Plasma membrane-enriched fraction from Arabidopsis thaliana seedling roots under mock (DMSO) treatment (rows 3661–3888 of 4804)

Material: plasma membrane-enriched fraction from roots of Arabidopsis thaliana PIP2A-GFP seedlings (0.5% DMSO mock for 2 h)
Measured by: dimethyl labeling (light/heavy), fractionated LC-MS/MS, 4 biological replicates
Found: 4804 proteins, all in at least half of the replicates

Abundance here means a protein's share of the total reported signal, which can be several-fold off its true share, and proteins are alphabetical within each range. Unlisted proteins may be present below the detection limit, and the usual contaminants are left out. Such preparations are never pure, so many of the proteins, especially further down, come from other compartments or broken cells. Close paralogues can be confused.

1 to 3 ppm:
ABCI1 (ABC transporter I family member 1); ACA13 (Putative calcium-transporting ATPase 13, plasma membrane-type); ACBP6 (Acyl-CoA-binding domain-containing protein 6); ACH2 (Acyl-CoA hydrolase 2); ACT11 (Actin-11); AERO2 (Endoplasmic reticulum oxidoreductin-2); AK1/AK2 (Aspartokinase 1, chloroplastic); ALDH3F1 (Aldehyde dehydrogenase family 3 member F1); ALKBH10B (RNA demethylase ALKBH10B).
At1g11390 (Protein kinase superfamily protein); At1g15810 (S15/NS1, RNA-binding protein); At1g18250 (Thaumatin-like protein); At1g20670 (DNA-binding bromodomain-containing protein); AT1G20880 (RNA-binding (RRM/RBD/RNP motifs) family protein); At1g21670 (LOCATED IN: cell wall, plant-type cell wall); At1g27000 (Protein of unknown function (DUF1664)); At1g27100 (Actin cross-linking protein); At1g29060 (Bet1-like protein At1g29060).
At1g31830 (Probable polyamine transporter At1g31830); At1g48460 (unknown protein); At1g52360 (Coatomer subunit beta'-2); At1g55890 (Small ribosomal subunit protein mS78 (rPPR3a)); At1g60070 (AP-1 complex subunit gamma-2); At1g66480 (Uncharacterized protein At1g66480); At1g72340 (NagB/RpiA/CoA transferase-like superfamily protein); AT1G75670 (DNA-directed RNA polymerases); AT1G76140 (Prolyl oligopeptidase family protein).
At1g76160 (SKU5 similar 5); At1g76460 (RNA-binding (RRM/RBD/RNP motifs) family protein); AT2G03330 (unknown protein); At2g03370 (Glycosyltransferase family 61 protein); At2g17350 (unknown protein); At2g24230 (Probable LRR receptor-like serine/threonine-protein kinase At2g24230); At2g32000 (DNA topoisomerase 3-beta); At2g32600 (hydroxyproline-rich glycoprotein family protein); AT2G32850 (Protein kinase superfamily protein).
At2g32910 (DCD (Development and Cell Death) domain protein); At2g34810 (Berberine bridge enzyme-like 16); At2g37230 (Large ribosomal subunit protein mL102 (rPPR5)); At2g38610 (KH domain-containing protein At2g38610); At2g42710 (Ribosomal protein L1p/L10e family); At2g43590 (Endochitinase At2g43590); At2g44200 (CBF1-interacting co-repressor CIR, N-terminal); At2g47630 (alpha/beta-Hydrolases superfamily protein); At3g01160 (FUNCTIONS IN: molecular_function unknown).
At3g05155 (Sugar transporter ERD6-like 9); AT3G11930 (Adenine nucleotide alpha hydrolases-like superfamily protein); At3g15020 (Malate dehydrogenase 2, mitochondrial); AT3G15480.1 (Protein of unknown function (DUF1218)); At3g15890 (PTI1-like tyrosine-protein kinase At3g15890); At3g19553 (Probable polyamine transporter At3g19553); At3g24315 (Sec20 family protein); At3g27220 (Kelch repeat-containing protein At3g27220); At3g45190 (SIT4 phosphatase-associated family protein).
AT3G52710.1 (unknown protein); At3g53220 (Thioredoxin-like 3-3); At3g56050 (Probable inactive receptor-like protein kinase At3g56050); At3g56080 (Probable methyltransferase PMT22); At4g01410 (Late embryogenesis abundant (LEA) hydroxyproline-rich glycoprotein family); At4g12770/AUXI1 (Auxilin-related protein 2); At4g13500 (unknown protein); At4g17270 (Putative MO25-like protein At4g17270); At4g23740 (Probable inactive receptor kinase At4g23740).
AT4G28480 (DNAJ heat shock family protein); At4g32790 (Exostosin family protein); AT4G36195 (Serine carboxypeptidase S28 family protein); AT4G36960 (RNA-binding (RRM/RBD/RNP motifs) family protein); At5g02620 (Ankyrin repeat-containing protein At5g02620); AT5G05570 (transducin family protein / WD-40 repeat family protein); At5g10730 (NAD(P)-binding Rossmann-fold superfamily protein); At5g15980 (Small ribosomal subunit protein mS81 (rPPR8)); At5g16730 (WEB family protein At5g16730, chloroplastic).
At5g24100 (Inactive leucine-rich repeat receptor-like serine/threonine-protein kinase At5g24100); At5g28220 (Protein prenylyltransferase superfamily protein); At5g42220 (Ubiquitin-like superfamily protein); At5g45275 (Major facilitator superfamily protein); At5g51830 (Probable fructokinase-7); At5g53310 (myosin heavy chain-related); AT5G55670 (RNA-binding (RRM/RBD/RNP motifs) family protein); At5g57210 (Ypt/Rab-GAP domain of gyp1p superfamily protein); At5g57230 (Thioredoxin superfamily protein).
At5g58110 (chaperone binding); At5g58150 (Probably inactive leucine-rich repeat receptor-like protein kinase At5g58150); AT5G63040.2 (unknown protein); ATL40 (RING-H2 finger protein ATL40); AXR4 (Protein AUXIN RESPONSE 4); B3GALT13/B3GALT14 (Probable beta-1,3-galactosyltransferase 13); BASS6 (Probable sodium/metabolite cotransporter BASS6, chloroplastic); BCAT3 (Branched-chain-amino-acid aminotransferase 3, chloroplastic); BETAA-AD (Beta-adaptin-like protein A).
BI-1 (Bax inhibitor 1); BIP3 (Heat shock 70 kDa protein BIP3); BOB1 (Protein BOBBER 1); BRL3 (Receptor-like protein kinase BRI1-like 3); BZIP18 (bZIP transcription factor 18); CAN2 (Staphylococcal-like nuclease CAN2); CAT4 (Cationic amino acid transporter 4, vacuolar); CBSDUF4 (Putative DUF21 domain-containing protein At1g03270); CBSDUFCH1 (Putative DUF21 domain-containing protein At3g13070, chloroplastic).
CCR2 (Serine/threonine-protein kinase-like protein CCR2); CDKC-2/CDKC-1 (Cyclin-dependent kinase C-2); COAE (Dephospho-CoA kinase); CP29B (RNA-binding protein CP29B, chloroplastic); CSLC4 (Xyloglucan glycosyltransferase 4); CSN1 (COP9 signalosome complex subunit 1); CTN (Splicing factor Cactin); CYP19-3 (Peptidyl-prolyl cis-trans isomerase CYP19-3); CYP65 (Peptidyl-prolyl cis-trans isomerase CYP65).
CYP72A13 (Cytochrome P450 72A13); DAR6 (Protein DA1-related 6); DDB1A (DNA damage-binding protein 1a); DDI1 (Protein DNA-DAMAGE INDUCIBLE 1); DEG15 (Glyoxysomal processing protease, glyoxysomal); DER2.2/DER2.1 (Derlin-2.2); DGK7 (Diacylglycerol kinase 7); DHS2 (Phospho-2-dehydro-3-deoxyheptonate aldolase 2, chloroplastic); DMP2 (Protein DMP2).
DRT100 (DNA damage-repair/toleration protein DRT100); DTX28 (Protein DETOXIFICATION 28); DTX46 (Protein DETOXIFICATION 46, chloroplastic); EIF4A3 (Eukaryotic initiation factor 4A-III homolog); EMB514 (Protein EMBRYO DEFECTIVE 514); ERF1-3 (Eukaryotic peptide chain release factor subunit 1-3); FACT (Fatty alcohol:caffeoyl-CoA acyltransferase); FDH (3-ketoacyl-CoA synthase 10); FH1 (Formin-like protein 1).
FIP37 (FKBP12-interacting protein of 37 kDa); FLA4 (Fasciclin-like arabinogalactan protein 4); FPP4 (Filament-like plant protein 4); GDPD5 (Glycerophosphodiester phosphodiesterase GDPD5); GET3A (ATPase GET3A); GIP1 (GBF-interacting protein 1); GLP5A/GLP2A/At5g39130 (Germin-like protein subfamily 1 member 20); GLY3 (Persulfide dioxygenase ETHE1 homolog, mitochondrial); GOS12 (Golgi SNAP receptor complex member 1-2).
GPL1 (GLABROUS1 enhancer-binding protein-like 1); GRXC2 (Glutaredoxin-C2); GSH1 (Glutamate--cysteine ligase, chloroplastic); GSTU14 (Glutathione S-transferase U14); GSTU7 (Glutathione S-transferase U7); HMGS (Hydroxymethylglutaryl-CoA synthase); HOP1 (Hsp70-Hsp90 organizing protein 1); IDH1 (Isocitrate dehydrogenase [NAD] regulatory subunit 1, mitochondrial); IDH6 (Isocitrate dehydrogenase [NAD] catalytic subunit 6, mitochondrial).
IRX15-L/IRX15 (Protein IRX15-LIKE); JOX2 (Jasmonate-induced oxygenase 2); KLCR2 (Protein KINESIN LIGHT CHAIN-RELATED 2); LECRK13 (L-type lectin-domain containing receptor kinase I.3); LRX6 (Leucine-rich repeat extensin-like protein 6); LUH (Transcriptional corepressor LEUNIG_HOMOLOG); LUL3 (Probable E3 ubiquitin-protein ligase LUL3); MAG5 (Protein transport protein SEC16A homolog); MAN2/MAN5 (Mannan endo-1,4-beta-mannosidase 2).
MCU1 (Calcium uniporter protein 1, mitochondrial); MCU2 (Calcium uniporter protein 2, mitochondrial); MEX1 (Maltose excess protein 1, chloroplastic); MIP3 (Sec1 family domain-containing protein MIP3); MPK4/MPK11 (Mitogen-activated protein kinase 4); MRS2-11 (Magnesium transporter MRS2-11, chloroplastic); MRS2-5 (Magnesium transporter MRS2-5); MTK (Methylthioribose kinase); MTN1 (5'-methylthioadenosine nucleosidase).
NERD (Zinc finger CCCH domain-containing protein 19); NIK3 (Protein NSP-INTERACTING KINASE 3); NPF5.10 (Protein NRT1/ PTR FAMILY 5.10); NPF7.3 (Protein NRT1/ PTR FAMILY 7.3); NRPA2 (DNA-directed RNA polymerase I subunit 2); OPR3 (12-oxophytodienoate reductase 3); OSCA2.3 (Hyperosmolality-gated Ca2+ permeable channel 2.3); P5CSA (Delta-1-pyrroline-5-carboxylate synthase A); PA200 (Proteasome activator subunit 4).
PABN3 (Polyadenylate-binding protein 3); PBL2/PBL3 (Probable serine/threonine-protein kinase PBL2); PBL35 (Serine/threonine-protein kinase PBL35); PDX11 (Pyridoxal 5'-phosphate synthase subunit PDX1.1); PER47 (Peroxidase 47); PETs (Polyprotein of EF-Ts, chloroplastic); PHYL2.2 (Phytolongin Phyl2.2); PILS2 (Protein PIN-LIKES 2); PIR (Protein PIR).
PLDBETA1 (Phospholipase D beta 1); PLL1 (Protein phosphatase 2C 29); PMEI4/SPP3B (Pectinesterase inhibitor 4); POT1 (Potassium transporter 1); POT9 (Potassium transporter 9); PSD3 (Phosphatidylserine decarboxylase proenzyme 3); PYG7 (Tetratricopeptide repeat domain-containing protein PYG7, chloroplastic); QCT (Glutaminyl-peptide cyclotransferase); RABA3 (Ras-related protein RABA3).
RANBP1B (Ran-binding protein 1 homolog b); RD19C (Probable cysteine protease RD19C); REC1 (Protein REDUCED CHLOROPLAST COVERAGE 1); RFC1 (Replication factor C subunit 1); RFC2 (Replication factor C subunit 2); rpl14 (Large ribosomal subunit protein uL14c); RPL27 (Large ribosomal subunit protein bL27c); RPS21C (Small ribosomal subunit protein eS21y); RTNLB4 (Reticulon-like protein B4).
SBT1.7 (Subtilisin-like protease SBT1.7); SCD2 (Coiled-coil domain-containing protein SCD2); SCPL26 (Serine carboxypeptidase-like 26); SEC23E (Protein transport protein SEC23 E); SLAH3 (S-type anion channel SLAH3); SMD3A (Small nuclear ribonucleoprotein SmD3a); SP1 (E3 ubiquitin-protein ligase SP1); SPP (Signal peptide peptidase); SSU1 (3-isopropylmalate dehydratase small subunit 1).
STA1 (Protein STABILIZED1); STR4 (Rhodanese-like domain-containing protein 4, chloroplastic); SUC2 (Sucrose transport protein SUC2); SUD1 (Probable E3 ubiquitin ligase SUD1); SUS5 (Sucrose synthase 5); TATA (Sec-independent protein translocase protein TATA, chloroplastic); TGD1 (Protein TRIGALACTOSYLDIACYLGLYCEROL 1, chloroplastic); TIM21 (Probable mitochondrial import inner membrane translocase subunit TIM21); TPS9 (Probable alpha,alpha-trehalose-phosphate synthase [UDP-forming] 9).
TUBG2/TUBG1 (Tubulin gamma-2 chain); UBP23 (Ubiquitin carboxyl-terminal hydrolase 23); UGT72B1 (UDP-glycosyltransferase 72B1); UGT84A4 (UDP-glycosyltransferase 84A4); UKL2 (Uridine/cytidine kinase UKL1, chloroplastic); UPL7 (E3 ubiquitin-protein ligase UPL7); URT1 (UTP:RNA uridylyltransferase 1); VPS51 (Vacuolar protein sorting-associated protein 51 homolog); VPS53 (Vacuolar protein sorting-associated protein 53 A).
WIT2 (WPP domain-interacting tail-anchored protein 2); XXT1 (Xyloglucan 6-xylosyltransferase 1); YSL2 (Metal-nicotianamine transporter YSL2).